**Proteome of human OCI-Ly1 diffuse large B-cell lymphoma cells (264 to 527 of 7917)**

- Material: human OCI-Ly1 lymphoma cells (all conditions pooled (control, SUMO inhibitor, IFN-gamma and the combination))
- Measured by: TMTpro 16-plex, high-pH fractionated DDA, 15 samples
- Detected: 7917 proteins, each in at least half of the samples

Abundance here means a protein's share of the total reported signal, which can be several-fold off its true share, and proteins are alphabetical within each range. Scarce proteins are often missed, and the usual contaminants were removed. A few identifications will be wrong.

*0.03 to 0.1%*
- ABCF1 (ATP-binding cassette sub-family F member 1) [Q5STZ8]
- ACAD9 (Complex I assembly factor ACAD9, mitochondrial) [Q9H845]
- ACADM (Medium-chain specific acyl-CoA dehydrogenase, mitochondrial) [P11310]
- ACAT1 (Acetyl-CoA acetyltransferase, mitochondrial) [P24752]
- ACIN1 (Apoptotic chromatin condensation inducer in the nucleus) [Q9UKV3]
- ACTA1 (Actin, alpha skeletal muscle) [P68133]
- AFG3L2 (Mitochondrial inner membrane m-AAA protease component AFG3L2) [Q9Y4W6]
- AKAP13 (A-kinase anchor protein 13) [Q12802]
- ANP32A (Acidic leucine-rich nuclear phosphoprotein 32 family member A) [P39687]
- ANXA11 (Annexin A11) [P50995]
- ANXA5 (Annexin A5) [P08758]
- ANXA7 (Annexin A7) [P20073]
- AP2A1 (AP-2 complex subunit alpha-1) [O95782]
- AP3D1 (AP-3 complex subunit delta-1) [O14617]
- ARHGEF1 (Rho guanine nucleotide exchange factor 1) [Q92888]
- ARHGEF7 (Rho guanine nucleotide exchange factor 7) [Q14155]
- ASCC3 (Activating signal cointegrator 1 complex subunit 3) [Q8N3C0]
- ATAD3A (ATPase family AAA domain-containing protein 3A) [Q9NVI7]
- ATP2A2 (Sarcoplasmic/endoplasmic reticulum calcium ATPase 2) [P16615]
- ATXN2L (Ataxin-2-like protein) [Q8WWM7]
- BIRC6 (Dual E2 ubiquitin-conjugating enzyme/E3 ubiquitin-protein ligase BIRC6) [Q9NR09]
- BOD1L1 (Biorientation of chromosomes in cell division protein 1-like 1) [Q8NFC6]
- BRD4 (Bromodomain-containing protein 4) [O60885]
- C1QBP (Complement component 1 Q subcomponent-binding protein, mitochondrial) [Q07021]
- CACYBP (Calcyclin-binding protein) [Q9HB71]
- CAPZB (F-actin-capping protein subunit beta) [P47756]
- CAST (Calpastatin) [P20810]
- CCAR1 (Cell division cycle and apoptosis regulator protein 1) [Q8IX12]
- CCT6A (T-complex protein 1 subunit zeta) [P40227]
- CD2AP (CD2-associated protein) [Q9Y5K6]
- CENPE (Centromere-associated protein E) [Q02224]
- CHD7 (Chromodomain-helicase-DNA-binding protein 7) [Q9P2D1]
- CIT (Citron Rho-interacting kinase) [O14578]
- CLASP1 (CLIP-associating protein 1) [Q7Z460]
- CLIC1 (Chloride intracellular channel protein 1) [O00299]
- CLIP1 (CAP-Gly domain-containing linker protein 1) [P30622]
- CLUH (Clustered mitochondria protein homolog) [A0A494C0R8]
- CNDP2 (Cytosolic non-specific dipeptidase) [Q96KP4]
- COPG1 (Coatomer subunit gamma-1) [Q9Y678]
- CORO1A (Coronin-1A) [P31146]
- CPSF1 (Cleavage and polyadenylation specificity factor subunit 1) [Q10570]
- CSDE1 (Cold shock domain-containing protein E1) [O75534]
- CSK (Tyrosine-protein kinase CSK) [P41240]
- CUL3 (Cullin-3) [Q13618]
- CUL4A (Cullin-4A) [Q13619]
- CYFIP2 (Cytoplasmic FMR1-interacting protein 2) [Q96F07]
- DBNL (Drebrin-like protein) [Q9UJU6]
- DCTN1 (Dynactin subunit 1) [Q14203]
- DDX17 (Probable ATP-dependent RNA helicase DDX17) [Q92841]
- DDX18 (ATP-dependent RNA helicase DDX18) [Q9NVP1]
- DDX19A (ATP-dependent RNA helicase DDX19A) [Q9NUU7]
- DDX23 (Probable ATP-dependent RNA helicase DDX23) [Q9BUQ8]
- DDX39B (Spliceosome RNA helicase DDX39B) [Q13838]
- DDX3X (ATP-dependent RNA helicase DDX3X) [O00571]
- DEK (Protein DEK) [P35659]
- DHX15 (ATP-dependent RNA helicase DHX15) [O43143]
- DHX30 (ATP-dependent RNA helicase DHX30) [Q7L2E3]
- DIDO1 (Death-inducer obliterator 1) [Q9BTC0]
- DNAJA1 (DnaJ homolog subfamily A member 1) [P31689]
- DNAJC2 (DnaJ homolog subfamily C member 2) [Q99543]
- DNAJC7 (DnaJ homolog subfamily C member 7) [Q99615]
- DNM1L (Dynamin-1-like protein) [O00429]
- DNM2 (Dynamin-2) [P50570]
- DOCK8 (Dedicator of cytokinesis protein 8) [Q8NF50]
- DTX3L (E3 ubiquitin-protein ligase DTX3L) [Q8TDB6]
- EEF1D (Elongation factor 1-delta) [P29692]
- EEF1G (Elongation factor 1-gamma) [P26641]
- EIF2S2 (Eukaryotic translation initiation factor 2 subunit 2) [P20042]
- EIF3C/EIF3CL (Eukaryotic translation initiation factor 3 subunit C) [Q99613]
- EIF3D (Eukaryotic translation initiation factor 3 subunit D) [O15371]
- EIF3J (Eukaryotic translation initiation factor 3 subunit J) [O75822]
- EIF5 (Eukaryotic translation initiation factor 5) [P55010]
- ELMO1 (Engulfment and cell motility protein 1) [Q92556]
- EPS15 (Epidermal growth factor receptor substrate 15) [P42566]
- EPS15L1 (Epidermal growth factor receptor substrate 15-like 1) [Q9UBC2]
- ERAP1 (Endoplasmic reticulum aminopeptidase 1) [Q9NZ08]
- FANCI (Fanconi anemia group I protein) [Q9NVI1]
- FLII (Protein flightless-1 homolog) [Q13045]
- FUBP1 (Far upstream element-binding protein 1) [Q96AE4]
- GANAB (Neutral alpha-glucosidase AB) [Q14697]
- GATD3 (Glutamine amidotransferase-like class 1 domain-containing protein 3, mitochondrial) [P0DPI2]
- GBP1 (Guanylate-binding protein 1) [P32455]
- GCC2 (GRIP and coiled-coil domain-containing protein 2) [Q8IWJ2]
- GFM1 (Elongation factor G, mitochondrial) [Q96RP9]
- GLG1 (Golgi apparatus protein 1) [Q92896]
- GLUD1/GLUD2 (Glutamate dehydrogenase 1, mitochondrial) [P00367]
- GOLGA3 (Golgin subfamily A member 3) [Q08378]
- GOLGA4 (Golgin subfamily A member 4) [Q13439]
- GOT2 (Aspartate aminotransferase, mitochondrial) [P00505]
- GSPT1 (Eukaryotic peptide chain release factor GTP-binding subunit ERF3A) [P15170]
- GTF3C1 (General transcription factor 3C polypeptide 1) [Q12789]
- H1-5 (Histone H1.5) [P16401]
- HECTD1 (E3 ubiquitin-protein ligase HECTD1) [Q9ULT8]
- HIP1R (Huntingtin-interacting protein 1-related protein) [O75146]
- HK1 (Hexokinase-1) [P19367]
- HK2 (Hexokinase-2) [P52789]
- HMGCS1 (Hydroxymethylglutaryl-CoA synthase, cytoplasmic) [Q01581]
- HMMR (Hyaluronan mediated motility receptor) [O75330]
- HNRNPA2B1 (Heterogeneous nuclear ribonucleoproteins A2/B1) [P22626]
- HNRNPC (Heterogeneous nuclear ribonucleoproteins C1/C2) [P07910]
- HNRNPH1 (Heterogeneous nuclear ribonucleoprotein H) [P31943]
- HSD17B4 (Peroxisomal multifunctional enzyme type 2) [P51659]
- IDE (Insulin-degrading enzyme) [P14735]
- IDH1 (Isocitrate dehydrogenase [NADP] cytoplasmic) [O75874]
- IDH2 (Isocitrate dehydrogenase [NADP], mitochondrial) [P48735]
- IFI16 (Gamma-interferon-inducible protein 16) [Q16666]
- IGF2BP1 (Insulin-like growth factor 2 mRNA-binding protein 1) [Q9NZI8]
- IK (Protein Red) [Q13123]
- ILF2 (Interleukin enhancer-binding factor 2) [Q12905]
- IMPDH2 (Inosine-5'-monophosphate dehydrogenase 2) [P12268]
- INPP5D (Phosphatidylinositol 3,4,5-trisphosphate 5-phosphatase 1) [Q92835]
- ITSN2 (Intersectin-2) [Q9NZM3]
- KDM3B (Lysine-specific demethylase 3B) [Q7LBC6]
- KIF11 (Kinesin-like protein KIF11) [P52732]
- KIF15 (Kinesin-like protein KIF15) [Q9NS87]
- KLC1 (Kinesin light chain 1) [Q07866]
- KNTC1 (Kinetochore-associated protein 1) [P50748]
- LARP1 (La-related protein 1) [Q6PKG0]
- LIG1 (DNA ligase 1) [P18858]
- LMNB2 (Lamin-B2) [Q03252]
- LONP1 (Lon protease homolog, mitochondrial) [P36776]
- LRBA (Lipopolysaccharide-responsive and beige-like anchor protein) [P50851]
- LTA4H (Leukotriene A-4 hydrolase) [P09960]
- MARS1 (Methionine--tRNA ligase, cytoplasmic) [P56192]
- MCM7 (DNA replication licensing factor MCM7) [P33993]
- MDC1 (Mediator of DNA damage checkpoint protein 1) [Q14676]
- MDH1 (Malate dehydrogenase, cytoplasmic) [P40925]
- MIA3 (Transport and Golgi organization protein 1 homolog) [Q5JRA6]
- MME (Neprilysin) [P08473]
- MTA2 (Metastasis-associated protein MTA2) [O94776]
- MTHFD1L (Monofunctional C1-tetrahydrofolate synthase, mitochondrial) [B7ZM99]
- MTREX (Exosome RNA helicase MTR4) [P42285]
- MYBBP1A (Myb-binding protein 1A) [Q9BQG0]
- MYH10 (Myosin-10) [P35580]
- NAMPT (Nicotinamide phosphoribosyltransferase) [P43490]
- NAT10 (RNA cytidine acetyltransferase) [Q9H0A0]
- NCF1/NCF1B (Neutrophil cytosol factor 1) [P14598]
- NDUFS1 (NADH-ubiquinone oxidoreductase 75 kDa subunit, mitochondrial) [P28331]
- NIPBL (Nipped-B-like protein) [Q6KC79]
- NME2 (Nucleoside diphosphate kinase B) [P22392]
- NPM1 (Nucleophosmin) [P06748]
- NRDC (Nardilysin) [O43847]
- NT5C3A (Cytosolic 5'-nucleotidase 3A) [Q9H0P0]
- NUP133 (Nuclear pore complex protein Nup133) [Q8WUM0]
- NUP153 (Nuclear pore complex protein Nup153) [P49790]
- NUP205 (Nuclear pore complex protein Nup205) [Q92621]
- NUP210 (Nuclear pore membrane glycoprotein 210) [Q8TEM1]
- NUP214 (Nuclear pore complex protein Nup214) [P35658]
- NUP93 (Nuclear pore complex protein Nup93) [Q8N1F7]
- NUP98 (Nuclear pore complex protein Nup98-Nup96) [P52948]
- OAS2 (2'-5'-oligoadenylate synthase 2) [P29728]
- OAS3 (2'-5'-oligoadenylate synthase 3) [Q9Y6K5]
- OLA1 (Obg-like ATPase 1) [Q9NTK5]
- OPA1 (Dynamin-like GTPase OPA1, mitochondrial) [O60313]
- PARK7 (Parkinson disease protein 7) [Q99497]
- PBRM1 (Protein polybromo-1) [Q86U86]
- PCNT (Pericentrin) [O95613]
- PDS5B (Sister chromatid cohesion protein PDS5 homolog B) [Q9NTI5]
- PFKL (ATP-dependent 6-phosphofructokinase, liver type) [P17858]
- PGD (6-phosphogluconate dehydrogenase, decarboxylating) [P52209]
- PHGDH (D-3-phosphoglycerate dehydrogenase) [O43175]
- PLAA (Phospholipase A-2-activating protein) [Q9Y263]
- PLCG1 (1-phosphatidylinositol 4,5-bisphosphate phosphodiesterase gamma-1) [P19174]
- POLA1 (DNA polymerase alpha catalytic subunit) [P09884]
- POLR2A (DNA-directed RNA polymerase II subunit RPB1) [P24928]
- POLR2B (DNA-directed RNA polymerase II subunit RPB2) [P30876]
- PPIB (Peptidyl-prolyl cis-trans isomerase B) [P23284]
- PRKCSH (Glucosidase 2 subunit beta) [P14314]
- PRPF19 (Pre-mRNA-processing factor 19) [Q9UMS4]
- PRPF6 (Pre-mRNA-processing factor 6) [O94906]
- PRRC2A (Protein PRRC2A) [P48634]
- PSAP (Prosaposin) [P07602]
- PSIP1 (PC4 and SFRS1-interacting protein) [O75475]
- PSMC1 (26S proteasome regulatory subunit 4) [P62191]
- PSMD13 (26S proteasome non-ATPase regulatory subunit 13) [Q9UNM6]
- PSME1 (Proteasome activator complex subunit 1) [Q06323]
- PSME2 (Proteasome activator complex subunit 2) [Q9UL46]
- PSPC1 (Paraspeckle component 1) [Q8WXF1]
- PTBP1 (Polypyrimidine tract-binding protein 1) [A0A0U1RRM4]
- PUF60 (Poly(U)-binding-splicing factor PUF60) [Q9UHX1]
- PYGB (Glycogen phosphorylase, brain form) [P11216]
- QARS1 (Glutamine--tRNA ligase) [P47897]
- RAB3GAP2 (Rab3 GTPase-activating protein non-catalytic subunit) [Q9H2M9]
- RACK1 (Small ribosomal subunit protein RACK1) [P63244]
- RANGAP1 (Ran GTPase-activating protein 1) [P46060]
- RBM25 (RNA-binding protein 25) [P49756]
- RBM26 (RNA-binding protein 26) [Q5T8P6]
- RBM28 (RNA-binding protein 28) [Q9NW13]
- RCC2 (Protein RCC2) [Q9P258]
- RECQL (ATP-dependent DNA helicase Q1) [P46063]
- RFC1 (Replication factor C subunit 1) [P35251]
- RIF1 (Telomere-associated protein RIF1) [Q5UIP0]
- RNF20 (E3 ubiquitin-protein ligase BRE1A) [Q5VTR2]
- RPA1 (Replication protein A 70 kDa DNA-binding subunit) [P27694]
- RPL10A (Large ribosomal subunit protein uL1) [P62906]
- RPL23 (Large ribosomal subunit protein uL14) [P62829]
- RPL6 (Large ribosomal subunit protein eL6) [Q02878]
- RPLP0/RPLP0P6 (Large ribosomal subunit protein uL10) [P05388]
- RPN1 (Dolichyl-diphosphooligosaccharide--protein glycosyltransferase subunit 1) [P04843]
- RPS12 (Small ribosomal subunit protein eS12) [P25398]
- RPS4X (Small ribosomal subunit protein eS4, X isoform) [P62701]
- RRM1 (Ribonucleoside-diphosphate reductase large subunit) [P23921]
- RTCB (RNA-splicing ligase RtcB homolog) [Q9Y3I0]
- RUVBL1 (RuvB-like 1) [Q9Y265]
- RUVBL2 (RuvB-like 2) [Q9Y230]
- SAE1 (SUMO-activating enzyme subunit 1) [Q9UBE0]
- SAFB (Scaffold attachment factor B1) [Q15424]
- SAMD9 (Sterile alpha motif domain-containing protein 9) [Q5K651]
- SEC31A (Protein transport protein Sec31A) [O94979]
- SEPTIN9 (Septin-9) [Q9UHD8]
- SERBP1 (SERPINE1 mRNA-binding protein 1) [Q8NC51]
- SET (Protein SET) [Q01105]
- SETX (Probable helicase senataxin) [Q7Z333]
- SF1 (Splicing factor 1) [Q15637]
- SF3B2 (Splicing factor 3B subunit 2) [Q13435]
- SH3KBP1 (SH3 domain-containing kinase-binding protein 1) [Q96B97]
- SHMT2 (Serine hydroxymethyltransferase, mitochondrial) [P34897]
- SMARCA4 (SWI/SNF-related matrix-associated actin-dependent regulator of chromatin subfamily A member 4) [P51532]
- SMARCC1 (SWI/SNF complex subunit SMARCC1) [Q92922]
- SMARCC2 (SWI/SNF complex subunit SMARCC2) [Q8TAQ2]
- SON (Protein SON) [P18583]
- SP100 (Nuclear autoantigen Sp-100) [P23497]
- SPEN (Msx2-interacting protein) [Q96T58]
- SRP54 (Signal recognition particle subunit SRP54) [P61011]
- SRRT (Serrate RNA effector molecule homolog) [Q9BXP5]
- SRSF1 (Serine/arginine-rich splicing factor 1) [Q07955]
- SSB (Lupus La protein) [P05455]
- STRBP (Spermatid perinuclear RNA-binding protein) [Q96SI9]
- SUPT5H (Transcription elongation factor SPT5) [O00267]
- SUPT6H (Transcription elongation factor SPT6) [Q7KZ85]
- SWAP70 (Switch-associated protein 70) [Q9UH65]
- SYK (Tyrosine-protein kinase SYK) [P43405]
- SYNCRIP (Heterogeneous nuclear ribonucleoprotein Q) [O60506]
- TAGLN2 (Transgelin-2) [P37802]
- TCEA1 (Transcription elongation factor A protein 1) [P23193]
- TCERG1 (Transcription elongation regulator 1) [O14776]
- TCOF1 (Treacle protein) [Q13428]
- THOC2 (THO complex subunit 2) [Q8NI27]
- TOMM70 (Mitochondrial import receptor subunit TOM70) [O94826]
- TPT1 (Translationally-controlled tumor protein) [P13693]
- TPX2 (Targeting protein for Xklp2) [Q9ULW0]
- TRANK1 (TPR and ankyrin repeat-containing protein 1) [O15050]
- TRIM25 (E3 ubiquitin/ISG15 ligase TRIM25) [Q14258]
- TRIM28 (Transcription intermediary factor 1-beta) [Q13263]
- TRIP12 (E3 ubiquitin-protein ligase TRIP12) [Q14669]
- UBA2 (SUMO-activating enzyme subunit 2) [Q9UBT2]
- UBA6 (Ubiquitin-like modifier-activating enzyme 6) [A0AVT1]
- UBAP2L (Ubiquitin-associated protein 2-like) [Q14157]
- UBR5 (E3 ubiquitin-protein ligase UBR5) [E7EMW7]
- UBTF (Nucleolar transcription factor 1) [P17480]
- UCHL1 (Ubiquitin carboxyl-terminal hydrolase isozyme L1) [P09936]
- UGP2 (UTP--glucose-1-phosphate uridylyltransferase) [Q16851]
- UNC45A (Protein unc-45 homolog A) [Q9H3U1]
- USO1 (General vesicular transport factor p115) [O60763]
- USP5 (Ubiquitin carboxyl-terminal hydrolase 5) [P45974]
- UTP20 (Small subunit processome component 20 homolog) [O75691]
- VAPA (Vesicle-associated membrane protein-associated protein A) [Q9P0L0]
- VDAC1 (Non-selective voltage-gated ion channel VDAC1) [P21796]
- VDAC2 (Non-selective voltage-gated ion channel VDAC2) [P45880]
- WARS1 (Tryptophan--tRNA ligase, cytoplasmic) [P23381]
- XRN1 (5'-3' exoribonuclease 1) [Q8IZH2]
- XRN2 (5'-3' exoribonuclease 2) [Q9H0D6]
- YWHAQ (14-3-3 protein theta) [P27348]
- ZNF638 (Zinc finger protein 638) [Q14966]